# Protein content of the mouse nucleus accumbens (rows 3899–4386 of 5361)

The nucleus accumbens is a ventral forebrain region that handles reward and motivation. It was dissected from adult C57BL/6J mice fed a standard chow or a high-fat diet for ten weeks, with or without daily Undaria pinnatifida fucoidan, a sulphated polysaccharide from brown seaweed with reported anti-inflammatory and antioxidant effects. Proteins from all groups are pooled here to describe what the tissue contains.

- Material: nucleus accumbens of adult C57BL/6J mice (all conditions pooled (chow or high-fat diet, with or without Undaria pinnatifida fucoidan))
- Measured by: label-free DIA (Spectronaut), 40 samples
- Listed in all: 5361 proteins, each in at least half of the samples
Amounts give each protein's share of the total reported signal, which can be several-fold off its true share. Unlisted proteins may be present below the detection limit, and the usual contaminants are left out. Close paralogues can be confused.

rank	gene	accession	share (ppm)	detected in
3899	Wdr45b	Q9CR39	13	40/40
3900	Bcar1	Q61140	12	40/40
3901	Dpf2	Q61103	12	40/40
3902	Fam185a	Q7TPD2	12	40/40
3903	Atrn	Q9WU60	12	40/40
3904	Arsg	Q3TYD4	12	40/40
3905	Ubp1	Q811S7	12	39/40
3906	Dhx36	Q8VHK9	12	40/40
3907	Depdc5	P61460	12	40/40
3908	Erbb4	Q61527	12	40/40
3909	Ube2b	P63147	12	40/40
3910	Lamtor2	Q9JHS3	12	40/40
3911	Omp	Q64288	12	39/40
3912	Cbarp	Q66L44	12	40/40
3913	Cox6c	Q9CPQ1	12	40/40
3914	Rbfox3	Q8BIF2	12	40/40
3915	Gtf2f2	Q8R0A0	12	40/40
3916	Ca5b	Q9QZA0	12	40/40
3917	Nrp1	P97333	12	40/40
3918	Rpap3	Q9D706	12	40/40
3919	Mto1	Q923Z3	12	40/40
3920	Abhd3	Q91ZH7	12	40/40
3921	Scly	Q9JLI6	12	40/40
3922	Aqp4	P55088	12	40/40
3923	Slc22a23	Q3UHH2	12	40/40
3924	Ube3b	Q9ES34	12	40/40
3925	Rtkn	Q8C6B2	12	40/40
3926	Thumpd3	P97770	12	40/40
3927	Slc25a51	Q5HZI9	12	40/40
3928	Erh	P84089	12	40/40
3929	Arf2	Q8BSL7	12	40/40
3930	Islr2	Q5RKR3	12	40/40
3931	Htra1	Q9R118	12	40/40
3932	Ptrh2	Q8R2Y8	12	40/40
3933	Luc7l	Q9CYI4	12	40/40
3934	Nek7	Q9ES74	12	40/40
3935	Ankrd28	Q505D1	12	40/40
3936	Rnf34	Q99KR6	12	40/40
3937	Ca8	P28651	12	40/40
3938	Mocs2	Q9Z224	12	40/40
3939	Tanc1	Q0VGY8	12	40/40
3940	Ndufb5	Q9CQH3	12	39/40
3941	Atp8a2	P98200	12	40/40
3942	Ptpro	E9Q612	12	40/40
3943	Pcdh17	E9PXF0	12	40/40
3944	Dhfr	P00375	12	40/40
3945	Fis1	Q9CQ92	12	40/40
3946	Mtcl1	Q3UHU5	12	40/40
3947	Mrpl23	O35972	12	40/40
3948	Ddx23	D3Z0M9	12	40/40
3949	Pde1c	Q64338	12	40/40
3950	Pfdn2	O70591	12	40/40
3951	Arvcf	P98203	12	40/40
3952	Macroh2a2	Q8CCK0	12	29/40
3953	Dtd2	Q8BHA3	12	40/40
3954	R3hdm2	Q80TM6	12	40/40
3955	Slc16a1	P53986	12	40/40
3956	Scn8a	F6U329	12	40/40
3957	Micu3	Q9CTY5	12	40/40
3958	Lias	Q99M04	12	40/40
3959	Stx5	Q8K1E0	12	40/40
3960	Sf3b4	Q8QZY9	12	40/40
3961	Thap11	Q9JJD0	12	40/40
3962	Zc3h15	Q3TIV5	12	40/40
3963	Rbm26	Q6NZN0	12	40/40
3964	Klhl22	Q99JN2	12	40/40
3965	Ankrd17	Q99NH0	12	40/40
3966	Ptprt	Q99M80	12	40/40
3967	Clic6	Q8BHB9	12	40/40
3968	Atp5if1	O35143	12	40/40
3969	Cog6	Q8R3I3	12	40/40
3970	Gspt2	Q149F3	12	40/40
3971	Smyd3	Q9CWR2	12	40/40
3972	Lamp5	Q9D387	12	40/40
3973	Smc3	Q9CW03	12	40/40
3974	Kbtbd2	G3X9X1	12	40/40
3975	Cox7a2	P48771	12	40/40
3976	Pip4p1	Q3TWL2	12	40/40
3977	Timp2	P25785	12	40/40
3978	Tacc2	Q9JJG0	12	40/40
3979	Agtpbp1	Q641K1	12	40/40
3980	Carmil1	Q6EDY6	12	40/40
3981	Cyb5r4	Q3TDX8	12	40/40
3982	Mettl16	Q9CQG2	12	40/40
3983	Xdh	Q00519	12	40/40
3984	Tbc1d23	Q8K0F1	12	40/40
3985	Nasp	Q99MD9	12	40/40
3986	Esyt2	Q3TZZ7	12	40/40
3987	Polr2e	Q80UW8	12	40/40
3988	Rasgef1a	E9Q1N6	12	40/40
3989	Mmaa	Q8C7H1	12	40/40
3990	Kdm1a	Q6ZQ88	12	40/40
3991	Clcn3	P51791	12	40/40
3992	Rnf114	Q9ET26	12	40/40
3993	Herc1	E9PZP8	12	40/40
3994	Dnajc8	Q6NZB0	12	40/40
3995	Slc25a1	Q8JZU2	12	40/40
3996	Rab26	Q504M8	12	40/40
3997	Slc9a1	Q61165	12	40/40
3998	Ube2e1	P52482	12	40/40
3999	Mrps7	Q80X85	12	40/40
4000	Itga1	Q3V3R4	12	40/40
4001	Grsf1	Q8C5Q4	12	40/40
4002	Ppcs	Q8VDG5	12	40/40
4003	Dync2i2	Q5U4F6	12	40/40
4004	Ttc19	Q8CC21	12	40/40
4005	Itga7	Q61738	12	40/40
4006	Lyst	P97412	12	40/40
4007	Sntb2	Q61235	12	40/40
4008	Tmed4	Q8R1V4	11	40/40
4009	Selenot	P62342	11	40/40
4010	Bid	P70444	11	40/40
4011	Daam2	Q80U19	11	40/40
4012	Elapor2	Q3UZV7	11	40/40
4013	Tgfbrap1	Q3UR70	11	40/40
4014	Nubp2	Q9R061	11	40/40
4015	Dpcd	Q8BPA8	11	40/40
4016	Ttc9b	Q9D6E4	11	40/40
4017	Sdhaf2	Q8C6I2	11	40/40
4018	Spart	Q8R1X6	11	40/40
4019	Gfra2	O08842	11	40/40
4020	Mettl7a1	Q8C6B0	11	40/40
4021	Rbm10	Q99KG3	11	40/40
4022	Dner	Q8JZM4	11	40/40
4023	Smarcd1	Q61466	11	40/40
4024	Gab1	Q9QYY0	11	40/40
4025	Nudt14	Q9D142	11	40/40
4026	Cald1	D3Z6I7	11	40/40
4027	Mlc1	Q8VHK5	11	40/40
4028	Supt6h	Q62383	11	40/40
4029	Wdsub1	Q9D0I6	11	40/40
4030	H1fx	Q80ZM5	11	38/40
4031	Sco1	Q5SUC9	11	40/40
4032	Aass	Q99K67	11	40/40
4033	Rgs17	Q9QZB0	11	40/40
4034	Rrbp1	Q99PL5	11	40/40
4035	Cdr2l	A2A6T1	11	40/40
4036	Tra2b	P62996	11	39/40
4037	Nup98	Q6PFD9	11	40/40
4038	Cyp2s1	Q9DBX6	11	40/40
4039	Pitpnm3	Q3UHE1	11	40/40
4040	Wnk1	P83741	11	40/40
4041	Gatb	Q99JT1	11	40/40
4042	Chac2	Q9CQG1	11	40/40
4043	Prkci	Q62074	11	40/40
4044	Dock7	Q8R1A4	11	40/40
4045	Phlpp1	Q8CHE4	11	40/40
4046	Isoc2b	Q9DCC7	11	40/40
4047	B3glct	Q8BHT6	11	40/40
4048	Hypk	Q9CR41	11	40/40
4049	Ccdc85c	E9Q6B2	11	40/40
4050	Rbx1	P62878	11	40/40
4051	Kcnc1	P15388	11	40/40
4052	Fkbp15	Q6P9Q6	11	40/40
4053	Galnt16	Q9JJ61	11	40/40
4054	Abhd17a	Q99JW1	11	40/40
4055	Lrrc7	Q80TE7	11	40/40
4056	Eif4e2	Q8BMB3	11	40/40
4057	Ccar1	Q8CH18	11	40/40
4058	Arap1	Q4LDD4	11	40/40
4059	Ints3	Q7TPD0	11	40/40
4060	Ubac1	Q8VDI7	11	40/40
4061	Igsf3	Q6ZQA6	11	40/40
4062	Lrrc8c	Q8R502	11	40/40
4063	Vasp	P70460	11	40/40
4064	Rasal2	D3YUS5	11	40/40
4065	Exosc5	Q9CRA8	11	39/40
4066	Q6PIU9	Q6PIU9	11	40/40
4067	Slc12a9	Q99MR3	11	40/40
4068	Rapgef4	Q9EQZ6	11	40/40
4069	Rnf25	Q9QZR0	11	40/40
4070	Adcy3	Q8VHH7	11	40/40
4071	Tsc22d1	P62500	11	40/40
4072	Ighg2b	A0A075B5P3	11	40/40
4073	Adi1	Q99JT9	11	40/40
4074	Msto1	Q2YDW2	11	40/40
4075	Ogfr	Q99PG2	11	40/40
4076	Tns3	Q5SSZ5	11	40/40
4077	Scn1a	A2APX8	11	40/40
4078	Nup214	Q80U93	11	40/40
4079	Gabrd	P22933	11	40/40
4080	Ica1l	Q3TY65	11	40/40
4081	Parvb	Q9ES46	11	40/40
4082	Arhgef17	Q80U35	11	40/40
4083	Tmem14c	Q9CQN6	11	40/40
4084	Stx4	P70452	11	40/40
4085	Unc13c	Q8K0T7	11	31/40
4086	Edc3	Q8K2D3	11	40/40
4087	Abca9	Q8K449	11	40/40
4088	Phactr3	Q8BYK5	11	40/40
4089	Eef1akmt2	Q9D853	11	40/40
4090	Ophn1	Q99J31	11	40/40
4091	Tmem126a	Q9D8Y1	11	40/40
4092	Zc3h4	Q6ZPZ3	11	40/40
4093	Amigo1	Q80ZD8	11	40/40
4094	Sec16a	E9QAT4	11	40/40
4095	Cog5	Q8C0L8	11	40/40
4096	Psmg2	Q9EST4	11	40/40
4097	Zfyve21	Q8VCM3	11	40/40
4098	Ankrd13a	Q80UP5	11	40/40
4099	Ttc5	Q99LG4	11	40/40
4100	Hmgn5	Q9JL35	11	40/40
4101	Ccdc25	Q78PG9	11	40/40
4102	Smad4	P97471	11	40/40
4103	Foxk1	P42128	11	40/40
4104	Ydjc	Q14BV6	11	40/40
4105	Osbpl7	A2A716	11	40/40
4106	Ppip5k2	Q6ZQB6	11	40/40
4107	Tab1	Q8CF89	11	40/40
4108	Syt13	Q9EQT6	11	40/40
4109	Wbp11	Q923D5	11	40/40
4110	Dock1	Q8BUR4	11	40/40
4111	Zfyve27	Q3TXX3	11	40/40
4112	mt-Nd4	Q7JCY6	11	40/40
4113	Elavl3	Q60900	11	40/40
4114	Gpaa1	Q9WTK3	11	40/40
4115	Nup160	Q9Z0W3	11	40/40
4116	Mtch1	Q791T5	11	40/40
4117	Kcnb1	Q03717	11	40/40
4118	Gprc5b	Q923Z0	11	40/40
4119	Dcxr	Q91X52	11	40/40
4120	Brinp3	Q499E0	11	40/40
4121	Mapda	Q80SY6	11	40/40
4122	Vamp4	O70480	10	40/40
4123	Ubap2	Q91VX2	10	40/40
4124	Ctif	Q6PEE2	10	40/40
4125	Sipa1l1	Q8C0T5	10	40/40
4126	Mrps18b	Q99N84	10	40/40
4127	Hacl1	Q9QXE0	10	40/40
4128	Ciao3	Q7TMW6	10	40/40
4129	Pex19	Q8VCI5	10	40/40
4130	Prdx4	O08807	10	40/40
4131	Limk1	P53668	10	40/40
4132	Serpinh1	P19324	10	40/40
4133	Glyr1	Q922P9	10	40/40
4134	Grk3	Q3UYH7	10	40/40
4135	Apool	Q78IK4	10	40/40
4136	Cstf1	Q99LC2	10	40/40
4137	Dut	Q9CQ43	10	40/40
4138	Jakmip1	Q8BVL9	10	40/40
4139	Pik3c2a	Q61194	10	40/40
4140	Sparc	P07214	10	40/40
4141	Kank2	Q8BX02	10	35/40
4142	Cutc	Q9D8X1	10	40/40
4143	Seh1l	Q8R2U0	10	40/40
4144	Aamp	J3QN89	10	40/40
4145	Ccdc43	Q9CR29	10	40/40
4146	Wsb2	O54929	10	40/40
4147	S100a16	Q9D708	10	40/40
4148	Brap	Q99MP8	10	40/40
4149	Nt5c1a	A3KFX0	10	40/40
4150	Aatk	Q80YE4	10	40/40
4151	Gpc4	P51655	10	40/40
4152	Mark3	Q03141	10	40/40
4153	Dennd6a	Q8BH65	10	40/40
4154	Cd2ap	Q9JLQ0	10	40/40
4155	Btf3	Q64152	10	40/40
4156	Scrn2	Q8VCA8	10	40/40
4157	Zranb2	Q9R020	10	40/40
4158	Hdac4	Q6NZM9	10	40/40
4159	Pdlim3	O70209	10	40/40
4160	Vps37b	Q8R0J7	10	40/40
4161	Pcyt1b	Q811Q9	10	40/40
4162	Elac2	Q80Y81	10	40/40
4163	Cd9	P40240	10	40/40
4164	Mbd3	Q9Z2D8	10	40/40
4165	Mrpl49	Q9CQ40	10	40/40
4166	Spata2	Q8K004	10	40/40
4167	Pip4p2	Q9CZX7	10	40/40
4168	Cp	Q61147	10	40/40
4169	Mcee	Q9D1I5	10	40/40
4170	Golt1b	Q9CR60	10	40/40
4171	Fbxo4	Q8CHQ0	10	40/40
4172	Fam98c	E9PYD1	10	40/40
4173	Scgn	Q91WD9	10	39/40
4174	Ccsap	Q8QZT2	10	40/40
4175	Supt16h	Q920B9	10	40/40
4176	Guf1	Q8C3X4	10	40/40
4177	Nfyb	P63139	10	40/40
4178	Anapc5	Q8BTZ4	10	40/40
4179	Atxn1	P54254	10	40/40
4180	Ca11	O70354	10	40/40
4181	Abca2	P41234	10	40/40
4182	Gpc6	Q9R087	10	40/40
4183	Apc	B2RUG9	10	40/40
4184	Slc25a27	Q9D6D0	9.9	40/40
4185	Fbxl18	E9PYR1	9.9	40/40
4186	Pla2g7	Q60963	9.9	40/40
4187	Decr2	Q9WV68	9.9	40/40
4188	Cd2bp2	Q9CWK3	9.9	40/40
4189	Larp7	Q05CL8	9.9	40/40
4190	Tmem43	Q9DBS1	9.9	40/40
4191	Plpp6	Q9D4F2	9.9	40/40
4192	Timm8b	P62077	9.9	40/40
4193	Hapln4	Q80WM4	9.9	40/40
4194	Trmt61a	Q80XC2	9.9	40/40
4195	Rgl2	Q61193	9.9	40/40
4196	Ptpn12	P35831	9.9	40/40
4197	Tmem222	Q8BVA2	9.9	40/40
4198	Uqcrb	Q9D855	9.8	38/40
4199	Mtg1	Q8R2R6	9.8	40/40
4200	Mpdz	Q8VBX6	9.8	40/40
4201	Vkorc1l1	Q6TEK5	9.8	40/40
4202	Hectd3	Q3U487	9.8	40/40
4203	Slc4a1	P04919	9.8	39/40
4204	Cdc42ep2	Q8JZX9	9.8	40/40
4205	Ik	Q9Z1M8	9.8	39/40
4206	Cdkn2aip	Q8BI72	9.8	40/40
4207	Tfcp2	Q9ERA0	9.8	40/40
4208	Nomo1	Q6GQT9	9.8	40/40
4209	Lsm7	Q9CQQ8	9.8	40/40
4210	Borcs6	Q9D6W8	9.7	40/40
4211	Cnpy3	Q9DAU1	9.7	40/40
4212	Mrpl18	Q9CQL5	9.7	40/40
4213	Ier3ip1	Q9CR20	9.7	35/40
4214	Atpaf2	Q91YY4	9.7	40/40
4215	Bud31	Q6PGH1	9.7	40/40
4216	Dhx29	Q6PGC1	9.7	40/40
4217	GOLGA7B	Q9D428	9.7	40/40
4218	Ctu2	Q3U308	9.7	40/40
4219	Dnajc16	Q80TN4	9.7	40/40
4220	Snx14	Q8BHY8	9.7	40/40
4221	Tmem167a	Q9CR64	9.7	40/40
4222	Sphkap	Q6NSW3	9.7	40/40
4223	Plekha2	Q9ERS5	9.7	38/40
4224	Tmem163	Q8C996	9.7	40/40
4225	Coro6	Q920M5	9.7	40/40
4226	Kctd1	Q5M956	9.6	40/40
4227	Cuedc2	Q9CXX9	9.6	40/40
4228	Cep41	Q99NF3	9.6	40/40
4229	Plscr3	Q9JIZ9	9.6	40/40
4230	Dnajc2	P54103	9.6	40/40
4231	Insr	P15208	9.6	40/40
4232	Sdc3	Q64519	9.6	40/40
4233	Tax1bp1	Q3UKC1	9.6	40/40
4234	Prkg2	E9QPH0	9.6	40/40
4235	Smarcd3	Q6P9Z1	9.6	40/40
4236	Snx24	Q9CRB0	9.6	40/40
4237	Mia3	Q8BI84	9.6	40/40
4238	Heph	Q9Z0Z4	9.5	40/40
4239	Tsnaxip1	Q99P25	9.5	40/40
4240	Ctc1	Q5SUQ9	9.5	40/40
4241	Reln	Q60841	9.5	40/40
4242	Golga3	P55937	9.5	40/40
4243	Grcc10	O35127	9.5	40/40
4244	Fuom	Q8R2K1	9.5	40/40
4245	Psmg3	Q9CZH3	9.5	40/40
4246	Nts	Q9D3P9	9.5	38/40
4247	Jup	Q02257	9.5	40/40
4248	Phactr2	B1AVN9	9.5	40/40
4249	Lrrc20	Q8CI70	9.5	40/40
4250	Daglb	Q91WC9	9.5	40/40
4251	Uevld	Q3U1V6	9.5	40/40
4252	Ankrd49	Q8VE42	9.4	40/40
4253	Ccnyl1	D3YUJ3	9.4	40/40
4254	Lmnb1	P14733	9.4	40/40
4255	Enpp2	Q9R1E6	9.4	40/40
4256	Adcy2	Q80TL1	9.4	40/40
4257	Mrpl20	Q9CQL4	9.4	40/40
4258	Map4k4	P97820	9.4	40/40
4259	Vps41	Q5KU39	9.4	40/40
4260	Mrps17	Q9CQE3	9.4	40/40
4261	5031439G07Rik	Q3UE31	9.4	40/40
4262	Phka1	P18826	9.4	40/40
4263	Prkag1	O54950	9.4	40/40
4264	Tyw5	A2RSX7	9.4	40/40
4265	Wwp1	Q8BZZ3	9.4	40/40
4266	Pde5a	Q8CG03	9.4	40/40
4267	Ociad2	Q9D8W7	9.3	40/40
4268	Ppfia1	B2RXQ2	9.3	40/40
4269	Smpd2	O70572	9.3	40/40
4270	Hebp2	Q9WU63	9.3	40/40
4271	Maged2	Q9ER67	9.3	40/40
4272	Ogfod1	Q3U0K8	9.3	40/40
4273	Usp35	M0QWN7	9.3	40/40
4274	Dph2	Q9CR25	9.3	40/40
4275	Fam234a	Q8C0Z1	9.3	40/40
4276	Abhd17c	Q8VCV1	9.3	40/40
4277	Arhgef10	Q8C033	9.3	40/40
4278	Cpsf3	Q9QXK7	9.3	40/40
4279	Gpat4	Q8K2C8	9.2	40/40
4280	Gja1	P23242	9.2	40/40
4281	Vti1a	O89116	9.2	40/40
4282	Gabra3	P26049	9.2	40/40
4283	Meis2	P97367	9.2	40/40
4284	Rbm8a	Q9CWZ3	9.2	40/40
4285	Cracd	Q5PR69	9.2	40/40
4286	Ldah	Q8BVA5	9.2	40/40
4287	Ovca2	Q9D7E3	9.2	40/40
4288	Stard5	Q9EPQ7	9.2	40/40
4289	Sh3bp1	P55194	9.2	40/40
4290	Acox3	Q9EPL9	9.2	40/40
4291	Casp3	P70677	9.2	40/40
4292	Ktn1	A0A087WNW3	9.2	40/40
4293	Znfx1	Q8R151	9.2	40/40
4294	Smu1	Q3UKJ7	9.1	40/40
4295	Ptpn3	A2ALK8	9.1	32/40
4296	Ythdf2	Q91YT7	9.1	40/40
4297	Abcg2	Q7TMS5	9.1	40/40
4298	Ikbkg	O88522	9.1	40/40
4299	Slc18a3	O35304	9.1	40/40
4300	Rras2	P62071	9.1	40/40
4301	Abcf2	Q99LE6	9.1	40/40
4302	Bccip	Q9CWI3	9.1	40/40
4303	Nprl3	Q8VIJ8	9.1	40/40
4304	Mturn	Q8CGA4	9.1	40/40
4305	Tle4	Q62441	9.1	40/40
4306	Lims1	Q99JW4	9	40/40
4307	Commd8	Q9CZG3	9	40/40
4308	Ganc	Q8BVW0	9	40/40
4309	Stard7	Q8R1R3	9	40/40
4310	Cfap20	Q8BTU1	9	40/40
4311	Sos2	Q02384	9	40/40
4312	Pde7b	Q9QXQ1	9	40/40
4313	Pi4kb	Q8BKC8	9	40/40
4314	Myo1d	Q5SYD0	9	40/40
4315	Mertk	Q60805	9	40/40
4316	Zdhhc5	Q8VDZ4	8.9	40/40
4317	Coro2a	Q8C0P5	8.9	40/40
4318	Rragc	Q99K70	8.9	40/40
4319	Dagla	Q6WQJ1	8.9	40/40
4320	Podxl	Q9R0M4	8.9	40/40
4321	Plekho2	Q8K124	8.9	40/40
4322	Flrt3	Q8BGT1	8.9	40/40
4323	Aldh1l2	Q8K009	8.9	40/40
4324	Stn1	Q8K2X3	8.9	40/40
4325	Cbln2/Cbln1	Q8BGU2	8.9	40/40
4326	Egfr	Q01279	8.9	40/40
4327	Disp2	Q8CIP5	8.9	40/40
4328	Gria4	G5E863	8.9	40/40
4329	Cpq	Q9WVJ3	8.8	40/40
4330	Pde4d	Q01063	8.8	40/40
4331	Emc2	Q9CRD2	8.8	40/40
4332	Slitrk5	Q810B7	8.8	40/40
4333	Cdkl5	Q3UTQ8	8.8	40/40
4334	Wdr81	Q5ND34	8.8	40/40
4335	Lsm6	P62313	8.8	40/40
4336	Rit2	P70425	8.8	40/40
4337	Sfr1	Q8BP27	8.8	40/40
4338	H2-D1	P01899	8.8	40/40
4339	Smad5	P97454	8.8	40/40
4340	Mpped2	Q9CZJ0	8.8	40/40
4341	Rapgef6	Q5NCJ0	8.8	40/40
4342	Lingo3	Q6GQU6	8.8	40/40
4343	Nup88	Q8CEC0	8.8	40/40
4344	Clip3	B9EHT4	8.8	40/40
4345	Lpp	Q8BFW7	8.8	40/40
4346	Adgrg1	Q8K209	8.8	40/40
4347	Ablim1	E9Q9C0	8.7	40/40
4348	Supt4h1a/Supt4h1b	P63271	8.7	40/40
4349	Klc4	Q9DBS5	8.7	40/40
4350	Cdk9	Q99J95	8.7	40/40
4351	Trpv2	Q9WTR1	8.7	40/40
4352	Abhd5	Q9DBL9	8.7	40/40
4353	Ndufa6	Q9CQZ5	8.7	40/40
4354	Rer1	Q9CQU3	8.7	40/40
4355	Smad3	Q8BUN5	8.7	40/40
4356	Rmdn3	Q3UJU9	8.7	40/40
4357	Rbm12	Q8R4X3	8.7	40/40
4358	Gas2	P11862	8.7	40/40
4359	Serpina1b	P22599	8.7	40/40
4360	Tor1a	Q9ER39	8.7	40/40
4361	Ndufb3	Q9CQZ6	8.6	40/40
4362	Eeig1	Q78T81	8.6	40/40
4363	Cavin1	O54724	8.6	40/40
4364	Ubl3	Q9Z2M6	8.6	40/40
4365	Nudt19	P11930	8.6	40/40
4366	Creg1	O88668	8.6	40/40
4367	Arhgef10l	A2AWP8	8.6	40/40
4368	Acad10	Q8K370	8.6	40/40
4369	Ptpn4	Q9WU22	8.6	36/40
4370	Rps6ka1	P18653	8.6	40/40
4371	Rpa2	Q62193	8.6	40/40
4372	Golga1	Q9CW79	8.5	40/40
4373	Tm9sf4	Q8BH24	8.5	40/40
4374	Nolc1	E9Q5C9	8.5	40/40
4375	Fam120b	Q6RI63	8.5	40/40
4376	Dusp15	Q8R4V2	8.5	40/40
4377	Dohh	Q99LN9	8.5	40/40
4378	Sdf4	Q61112	8.5	40/40
4379	Lmnb2	P21619	8.5	39/40
4380	Tmem119	Q8R138	8.5	40/40
4381	Dbndd1	Q9CZ00	8.5	40/40
4382	Nrip3	Q9JJR9	8.5	40/40
4383	Nenf	Q9CQ45	8.5	40/40
4384	Get1	Q8K0D7	8.5	40/40
4385	Shank1	D3YZU1	8.5	40/40
4386	Rab28	Q99KL7	8.5	40/40